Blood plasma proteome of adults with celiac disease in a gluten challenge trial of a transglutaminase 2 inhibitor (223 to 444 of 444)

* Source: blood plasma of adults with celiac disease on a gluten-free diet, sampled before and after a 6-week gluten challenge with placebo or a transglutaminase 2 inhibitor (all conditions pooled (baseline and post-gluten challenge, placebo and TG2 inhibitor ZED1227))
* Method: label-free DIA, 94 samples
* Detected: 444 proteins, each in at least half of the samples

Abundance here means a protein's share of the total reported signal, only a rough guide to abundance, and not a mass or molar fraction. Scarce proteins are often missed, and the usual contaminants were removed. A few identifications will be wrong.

223. CD44 CD44 antigen [P16070] [46 ppm]
224. IGLV9-49 Immunoglobulin lambda variable 9-49 [A0A0B4J1Y8] [46 ppm, seen in 87 of 94]
225. IGKV1-27 Immunoglobulin kappa variable 1-27 [A0A075B6S5] [45 ppm]
226. CRTAC1 Cartilage acidic protein 1 [Q9NQ79] [45 ppm]
227. IGLV2-23 Immunoglobulin lambda variable 2-23 [P01705] [44 ppm, seen in 84 of 94]
228. IGHV3-43 Immunoglobulin heavy variable 3-43 [A0A0B4J1X8] [43 ppm]
229. CD14 Monocyte differentiation antigen CD14 [P08571] [43 ppm]
230. IGHV3-38-3 Probable non-functional immunoglobulin heavy variable 3-38-3 [P0DTE1] [43 ppm]
231. IGLV3-27 Immunoglobulin lambda variable 3-27 [P01718] [42 ppm]
232. FCGR3A Low affinity immunoglobulin gamma Fc region receptor III-A [P08637] [40 ppm]
233. IGLV5-39 Immunoglobulin lambda variable 5-39 [A0A0G2JS06] [38 ppm, seen in 93 of 94]
234. TFRC Transferrin receptor protein 1 [P02786] [38 ppm]
235. LYVE1 Lymphatic vessel endothelial hyaluronic acid receptor 1 [Q9Y5Y7] [37 ppm]
236. PON3 Serum paraoxonase/lactonase 3 [Q15166] [37 ppm]
237. FBLN5 Fibulin-5 [Q9UBX5] [37 ppm]
238. APMAP Adipocyte plasma membrane-associated protein [Q9HDC9] [36 ppm]
239. IGHV4-4 Immunoglobulin heavy variable 4-4 [A0A075B6R2] [36 ppm]
240. CDH5 Cadherin-5 [P33151] [35 ppm]
241. CST3 Cystatin-C [P01034] [35 ppm]
242. COMP Cartilage oligomeric matrix protein [P49747] [35 ppm]
243. IGHV1-3 Immunoglobulin heavy variable 1-3 [A0A0C4DH29] [34 ppm, seen in 86 of 94]
244. TUBB Tubulin beta chain [P07437] [34 ppm, seen in 93 of 94]
245. CFHR5 Complement factor H-related protein 5 [Q9BXR6] [33 ppm]
246. PFN1 Profilin-1 [P07737] [33 ppm, seen in 91 of 94]
247. MASP2 Mannan-binding lectin serine protease 2 [O00187] [31 ppm]
248. PTGDS Prostaglandin-H2 D-isomerase [P41222] [31 ppm]
249. LYZ Lysozyme C [P61626] [30 ppm]
250. TTN Titin [Q8WZ42] [30 ppm, seen in 89 of 94]
251. QSOX1 Sulfhydryl oxidase 1 [O00391] [29 ppm]
252. IGHV4-28 Immunoglobulin heavy variable 4-28 [A0A0C4DH34] [29 ppm]
253. ITGA2B Integrin alpha-IIb [P08514] [29 ppm, seen in 89 of 94]
254. INHBC Inhibin beta C chain [P55103] [29 ppm]
255. CNDP1 Beta-Ala-His dipeptidase [Q96KN2] [28 ppm]
256. PPIA Peptidyl-prolyl cis-trans isomerase A [P62937] [28 ppm, seen in 93 of 94]
257. TNXB Tenascin-X [P22105] [28 ppm]
258. FCGBP IgGFc-binding protein [Q9Y6R7] [28 ppm]
259. THBS1 Thrombospondin-1 [P07996] [26 ppm]
260. IGHV2-70D Immunoglobulin heavy variable 2-70D [A0A0C4DH43] [26 ppm]
261. ADAMTSL4 ADAMTS-like protein 4 [Q6UY14] [26 ppm]
262. PCYOX1 Prenylcysteine oxidase 1 [Q9UHG3] [26 ppm]
263. PRG4 Proteoglycan 4 [Q92954] [26 ppm]
264. CRISP3 Cysteine-rich secretory protein 3 [P54108] [26 ppm]
265. VWF von Willebrand factor [P04275] [25 ppm]
266. ITGB3 Integrin beta-3 [P05106] [25 ppm, seen in 85 of 94]
267. LDHB L-lactate dehydrogenase B chain [P07195] [25 ppm]
268. PROC Vitamin K-dependent protein C [P04070] [25 ppm]
269. IGHV1-8 Immunoglobulin heavy variable 1-8 [P0DP01] [24 ppm, seen in 89 of 94]
270. DBH Dopamine beta-hydroxylase [P09172] [24 ppm]
271. TLN1 Talin-1 [Q9Y490] [24 ppm, seen in 93 of 94]
272. IL1RAP Interleukin-1 receptor accessory protein [Q9NPH3] [23 ppm]
273. CA1 Carbonic anhydrase 1 [P00915] [23 ppm]
274. GP5 Platelet glycoprotein V [P40197] [23 ppm, seen in 90 of 94]
275. YWHAB 14-3-3 protein beta/alpha [P31946] [23 ppm, seen in 88 of 94]
276. TUBB1 Tubulin beta-1 chain [Q9H4B7] [23 ppm, seen in 91 of 94]
277. IGKV2-28/IGKV2D-28 Immunoglobulin kappa variable 2-28 [A0A075B6P5] [22 ppm]
278. ANG Angiogenin [P03950] [22 ppm]
279. PCOLCE Procollagen C-endopeptidase enhancer 1 [Q15113] [22 ppm]
280. VASN Vasorin [Q6EMK4] [22 ppm]
281. LCP1 Plastin-2 [P13796] [22 ppm]
282. OLFM1 Noelin [Q99784] [21 ppm]
283. COLEC11 Collectin-11 [Q9BWP8] [20 ppm]
284. ICAM2 Intercellular adhesion molecule 2 [P13598] [20 ppm]
285. CFL1 Cofilin-1 [P23528] [20 ppm, seen in 74 of 94]
286. MBL2 Mannose-binding protein C [P11226] [19 ppm]
287. F7 Coagulation factor VII [P08709] [19 ppm]
288. GP1BB Platelet glycoprotein Ib beta chain [P13224] [18 ppm, seen in 60 of 94]
289. PEPD Xaa-Pro dipeptidase [P12955] [18 ppm]
290. IGLV5-48 Probable non-functional immunoglobulin lambda variable 5-48 [A0A075B6I7] [18 ppm, seen in 84 of 94]
291. CDH1 Cadherin-1 [P12830] [18 ppm, seen in 93 of 94]
292. PI16 Peptidase inhibitor 16 [Q6UXB8] [18 ppm]
293. HSPA5 Endoplasmic reticulum chaperone BiP [P11021] [17 ppm]
294. ANPEP Aminopeptidase N [P15144] [17 ppm]
295. PF4V1 Platelet factor 4 variant [P10720] [17 ppm, seen in 93 of 94]
296. TPM4 Tropomyosin alpha-4 chain [P67936] [17 ppm, seen in 84 of 94]
297. IGHV1-24 Immunoglobulin heavy variable 1-24 [A0A0C4DH33] [17 ppm]
298. FERMT3 Fermitin family homolog 3 [Q86UX7] [17 ppm, seen in 87 of 94]
299. APOA5 Apolipoprotein A-V [Q6Q788] [17 ppm, seen in 83 of 94]
300. CALM1/CALM2/CALM3 Calmodulin-1 [P0DP23] [16 ppm, seen in 61 of 94]
301. HSPA8 Heat shock cognate 71 kDa protein [P11142] [16 ppm]
302. CETP Cholesteryl ester transfer protein [P11597] [15 ppm]
303. IGKV6D-21 Immunoglobulin kappa variable 6D-21 [A0A0A0MT36] [15 ppm]
304. ICOSLG ICOS ligand [O75144] [15 ppm]
305. MYH9 Myosin-9 [P35579] [15 ppm, seen in 93 of 94]
306. NRP1 Neuropilin-1 [O14786] [14 ppm]
307. CAP1 Adenylyl cyclase-associated protein 1 [Q01518] [14 ppm, seen in 67 of 94]
308. B2M Beta-2-microglobulin [P61769] [14 ppm]
309. PODXL Podocalyxin [O00592] [14 ppm, seen in 89 of 94]
310. IGLV4-69 Immunoglobulin lambda variable 4-69 [A0A075B6H9] [14 ppm]
311. ADIPOQ Adiponectin [Q15848] [14 ppm]
312. EIF5A/EIF5AL1/EIF5A2 Eukaryotic translation initiation factor 5A-1 [P63241] [14 ppm, seen in 93 of 94]
313. LGALS3BP Galectin-3-binding protein [Q08380] [13 ppm]
314. SPP2 Secreted phosphoprotein 24 [Q13103] [13 ppm]
315. TUBA1B Tubulin alpha-1B chain [P68363] [13 ppm, seen in 89 of 94]
316. PIGR Polymeric immunoglobulin receptor [P01833] [13 ppm]
317. TMSB4X Thymosin beta-4 [P62328] [13 ppm, seen in 91 of 94]
318. MMRN2 Multimerin-2 [Q9H8L6] [12 ppm]
319. IGFBP5 Insulin-like growth factor-binding protein 5 [P24593] [12 ppm]
320. CRP C-reactive protein [P02741] [12 ppm, seen in 86 of 94]
321. MAN2A1 Alpha-mannosidase 2 [Q16706] [12 ppm]
322. CHL1 Neural cell adhesion molecule L1-like protein [O00533] [12 ppm]
323. SPARCL1 SPARC-like protein 1 [Q14515] [12 ppm, seen in 93 of 94]
324. SPARC SPARC [P09486] [12 ppm, seen in 87 of 94]
325. ITGB1 Integrin beta-1 [P05556] [11 ppm, seen in 89 of 94]
326. CDH13 Cadherin-13 [P55290] [11 ppm]
327. THBS4 Thrombospondin-4 [P35443] [11 ppm]
328. PTPRG Receptor-type tyrosine-protein phosphatase gamma [P23470] [11 ppm, seen in 90 of 94]
329. IGLV3-1 Immunoglobulin lambda variable 3-1 [P01715] [11 ppm, seen in 88 of 94]
330. PLXDC2 Plexin domain-containing protein 2 [Q6UX71] [11 ppm]
331. CLIC1 Chloride intracellular channel protein 1 [O00299] [10 ppm, seen in 65 of 94]
332. PRG2 Bone marrow proteoglycan [P13727] [10 ppm]
333. SOD3 Extracellular superoxide dismutase [Cu-Zn] [P08294] [9.9 ppm]
334. PRDX2 Peroxiredoxin-2 [P32119] [9.9 ppm]
335. LMAN2 Vesicular integral-membrane protein VIP36 [Q12907] [9.8 ppm, seen in 90 of 94]
336. MYL6 Myosin light polypeptide 6 [P60660] [9.6 ppm, seen in 81 of 94]
337. ACTN1 Alpha-actinin-1 [P12814] [9.6 ppm, seen in 86 of 94]
338. DEFA1/DEFA3 Neutrophil defensin 1 [P59665] [9.5 ppm]
339. HSP90B1 Endoplasmin [P14625] [9.2 ppm, seen in 89 of 94]
340. COL6A3 Collagen alpha-3(VI) chain [P12111] [9.2 ppm]
341. MAN1A1 Mannosyl-oligosaccharide 1,2-alpha-mannosidase IA [P33908] [9.1 ppm]
342. MSN Moesin [P26038] [8.9 ppm]
343. SERPINA11 Serpin A11 [Q86U17] [8.5 ppm, seen in 86 of 94]
344. ALDOA Fructose-bisphosphate aldolase A [P04075] [8.2 ppm]
345. NCAM1 Neural cell adhesion molecule 1 [P13591] [8.2 ppm]
346. LDHA L-lactate dehydrogenase A chain [P00338] [8.2 ppm]
347. RNASE4 Ribonuclease 4 [P34096] [8 ppm]
348. PLEK Pleckstrin [P08567] [8 ppm, seen in 70 of 94]
349. ENPP2 Autotaxin [Q13822] [7.9 ppm]
350. VCL Vinculin [P18206] [7.9 ppm]
351. IGFBP4 Insulin-like growth factor-binding protein 4 [P22692] [7.9 ppm]
352. MCAM Cell surface glycoprotein MUC18 [P43121] [7.8 ppm]
353. ATP2A3 Sarcoplasmic/endoplasmic reticulum calcium ATPase 3 [Q93084] [7.7 ppm, seen in 55 of 94]
354. LAMP1 Lysosome-associated membrane glycoprotein 1 [P11279] [7.6 ppm]
355. IGHV1-45 Immunoglobulin heavy variable 1-45 [A0A0A0MS14] [7.4 ppm, seen in 81 of 94]
356. YWHAZ 14-3-3 protein zeta/delta [P63104] [7.2 ppm, seen in 92 of 94]
357. PKM Pyruvate kinase PKM [P14618] [7.2 ppm, seen in 93 of 94]
358. TAGLN2 Transgelin-2 [P37802] [7 ppm, seen in 82 of 94]
359. IGF1 Insulin-like growth factor 1 [P05019] [6.9 ppm]
360. IGFBP6 Insulin-like growth factor-binding protein 6 [P24592] [6.8 ppm]
361. CD109 CD109 antigen [Q6YHK3] [6.7 ppm, seen in 86 of 94]
362. SRGN Serglycin [P10124] [6.7 ppm, seen in 77 of 94]
363. CD163 Scavenger receptor cysteine-rich type 1 protein M130 [Q86VB7] [6.7 ppm]
364. S100A4 Protein S100-A4 [P26447] [6.6 ppm, seen in 87 of 94]
365. LIMS1 LIM and senescent cell antigen-like-containing domain protein 1 [P48059] [6.5 ppm, seen in 60 of 94]
366. TUBA4A Tubulin alpha-4A chain [P68366] [6.4 ppm, seen in 62 of 94]
367. TUBA1C Tubulin alpha-1C chain [Q9BQE3] [6.3 ppm, seen in 59 of 94]
368. RAP1B Ras-related protein Rap-1b [P61224] [6.2 ppm, seen in 76 of 94]
369. CA2 Carbonic anhydrase 2 [P00918] [6.1 ppm, seen in 67 of 94]
370. ICAM1 Intercellular adhesion molecule 1 [P05362] [6.1 ppm, seen in 93 of 94]
371. ADAMTS13 A disintegrin and metalloproteinase with thrombospondin motifs 13 [Q76LX8] [6.1 ppm]
372. SERPINB1 Leukocyte elastase inhibitor [P30740] [6 ppm, seen in 48 of 94]
373. VCAM1 Vascular cell adhesion protein 1 [P19320] [5.8 ppm]
374. GAPDH Glyceraldehyde-3-phosphate dehydrogenase [P04406] [5.8 ppm, seen in 81 of 94]
375. PNP Purine nucleoside phosphorylase [P00491] [5.7 ppm, seen in 72 of 94]
376. SLC4A1 Band 3 anion transport protein [P02730] [5.7 ppm, seen in 77 of 94]
377. GLIPR2 Golgi-associated plant pathogenesis-related protein 1 [Q9H4G4] [5.6 ppm]
378. MYL12B/MYL12A Myosin regulatory light chain 12B [O14950] [5.5 ppm, seen in 66 of 94]
379. HSPG2 Basement membrane-specific heparan sulfate proteoglycan core protein [P98160] [5.5 ppm]
380. MMP2 72 kDa type IV collagenase [P08253] [5.5 ppm]
381. CTBS Di-N-acetylchitobiase [Q01459] [5.3 ppm]
382. ILK Scaffold protein ILK [Q13418] [5.3 ppm, seen in 74 of 94]
383. RSU1 Ras suppressor protein 1 [Q15404] [5.3 ppm, seen in 50 of 94]
384. PCSK9 Proprotein convertase subtilisin/kexin type 9 [Q8NBP7] [5.1 ppm, seen in 93 of 94]
385. ITLN1 Intelectin-1 [Q8WWA0] [5 ppm, seen in 81 of 94]
386. PRDX6 Peroxiredoxin-6 [P30041] [5 ppm, seen in 89 of 94]
387. TIMP1 Metalloproteinase inhibitor 1 [P01033] [4.9 ppm, seen in 89 of 94]
388. GSTO1 Glutathione S-transferase omega-1 [P78417] [4.9 ppm, seen in 81 of 94]
389. CD59 CD59 glycoprotein [P13987] [4.5 ppm, seen in 87 of 94]
390. FUCA1 Tissue alpha-L-fucosidase [P04066] [4.5 ppm, seen in 69 of 94]
391. ALDOB Fructose-bisphosphate aldolase B [P05062] [4.4 ppm, seen in 78 of 94]
392. TNC Tenascin [P24821] [4.2 ppm, seen in 88 of 94]
393. HLA-C HLA class I histocompatibility antigen, C alpha chain [P10321] [4.1 ppm, seen in 68 of 94]
394. IGFBP2 Insulin-like growth factor-binding protein 2 [P18065] [4.1 ppm, seen in 85 of 94]
395. ROBO4 Roundabout homolog 4 [Q8WZ75] [4 ppm, seen in 84 of 94]
396. ANGPTL3 Angiopoietin-related protein 3 [Q9Y5C1] [4 ppm, seen in 89 of 94]
397. CAMP Cathelicidin antimicrobial peptide [P49913] [3.9 ppm, seen in 93 of 94]
398. PDIA3 Protein disulfide-isomerase A3 [P30101] [3.6 ppm, seen in 77 of 94]
399. MENT Protein MENT [Q9BUN1] [3.6 ppm]
400. PEBP4 Phosphatidylethanolamine-binding protein 4 [Q96S96] [3.5 ppm, seen in 71 of 94]
401. AMY2A/AMY1B/AMY1C/… Pancreatic alpha-amylase [P04746] [3.4 ppm, seen in 93 of 94]
402. ENO1 Alpha-enolase [P06733] [3.4 ppm, seen in 57 of 94]
403. ARHGDIB Rho GDP-dissociation inhibitor 2 [P52566] [3.3 ppm, seen in 57 of 94]
404. P4HB Protein disulfide-isomerase [P07237] [3.3 ppm, seen in 69 of 94]
405. AOC3 Amine oxidase [copper-containing] 3 [Q16853] [3.2 ppm, seen in 92 of 94]
406. CALR Calreticulin [P27797] [3.2 ppm, seen in 86 of 94]
407. RARRES2 Retinoic acid receptor responder protein 2 [Q99969] [3.1 ppm, seen in 77 of 94]
408. RNASE1 Ribonuclease pancreatic [P07998] [2.9 ppm, seen in 92 of 94]
409. POSTN Periostin [Q15063] [2.8 ppm, seen in 66 of 94]
410. CAVIN2 Caveolae-associated protein 2 [O95810] [2.8 ppm, seen in 51 of 94]
411. PPIB Peptidyl-prolyl cis-trans isomerase B [P23284] [2.8 ppm, seen in 62 of 94]
412. IGLV5-37 Immunoglobulin lambda variable 5-37 [A0A075B6J1] [2.7 ppm, seen in 60 of 94]
413. CORO1C Coronin-1C [Q9ULV4] [2.7 ppm, seen in 54 of 94]
414. WDR1 WD repeat-containing protein 1 [O75083] [2.6 ppm, seen in 67 of 94]
415. PARVB Beta-parvin [Q9HBI1] [2.6 ppm, seen in 71 of 94]
416. CORO1A Coronin-1A [P31146] [2.6 ppm, seen in 69 of 94]
417. MMRN1 Multimerin-1 [Q13201] [2.6 ppm, seen in 67 of 94]
418. PDLIM1 PDZ and LIM domain protein 1 [O00151] [2.5 ppm, seen in 61 of 94]
419. ZYX Zyxin [Q15942] [2.5 ppm, seen in 66 of 94]
420. CAT Catalase [P04040] [2.4 ppm, seen in 91 of 94]
421. SH3BGRL3 SH3 domain-binding glutamic acid-rich-like protein 3 [Q9H299] [2.4 ppm, seen in 72 of 94]
422. STOM Stomatin [P27105] [2.2 ppm, seen in 63 of 94]
423. DPEP2 Dipeptidase 2 [Q9H4A9] [2.1 ppm, seen in 86 of 94]
424. S100A9 Protein S100-A9 [P06702] [2 ppm, seen in 74 of 94]
425. TPM3 Tropomyosin alpha-3 chain [P06753] [2 ppm, seen in 48 of 94]
426. ASGR2 Asialoglycoprotein receptor 2 [P07307] [2 ppm, seen in 74 of 94]
427. HLA-B HLA class I histocompatibility antigen, B alpha chain [P01889] [1.9 ppm, seen in 83 of 94]
428. GSTP1 Glutathione S-transferase P [P09211] [1.8 ppm, seen in 59 of 94]
429. LILRA3 Leukocyte immunoglobulin-like receptor subfamily A member 3 [Q8N6C8] [1.7 ppm, seen in 58 of 94]
430. BLVRB Flavin reductase (NADPH) [P30043] [1.5 ppm, seen in 59 of 94]
431. IGLV5-52 Immunoglobulin lambda variable 5-52 [A0A0A0MRZ9] [1.4 ppm, seen in 58 of 94]
432. FGL1 Fibrinogen-like protein 1 [Q08830] [1.4 ppm, seen in 51 of 94]
433. PVR Poliovirus receptor [P15151] [1.3 ppm, seen in 93 of 94]
434. ARPC3 Actin-related protein 2/3 complex subunit 3 [O15145] [1.3 ppm, seen in 47 of 94]
435. VASP Vasodilator-stimulated phosphoprotein [P50552] [1.1 ppm, seen in 54 of 94]
436. PGLYRP1 Peptidoglycan recognition protein 1 [O75594] [1.1 ppm, seen in 67 of 94]
437. IGFBP7 Insulin-like growth factor-binding protein 7 [Q16270] [1 ppm, seen in 91 of 94]
438. MDH1 Malate dehydrogenase, cytoplasmic [P40925] [0.95 ppm, seen in 47 of 94]
439. GANAB Neutral alpha-glucosidase AB [Q14697] [0.94 ppm, seen in 76 of 94]
440. CNTN1 Contactin-1 [Q12860] [0.86 ppm, seen in 53 of 94]
441. CAPZA1 F-actin-capping protein subunit alpha-1 [P52907] [0.71 ppm, seen in 52 of 94]
442. LTBP1 Latent-transforming growth factor beta-binding protein 1 [Q14766] [0.57 ppm, seen in 54 of 94]
443. SELP P-selectin [P16109] [0.54 ppm, seen in 50 of 94]
444. SSC5D Soluble scavenger receptor cysteine-rich domain-containing protein SSC5D [A1L4H1] [0.37 ppm, seen in 54 of 94]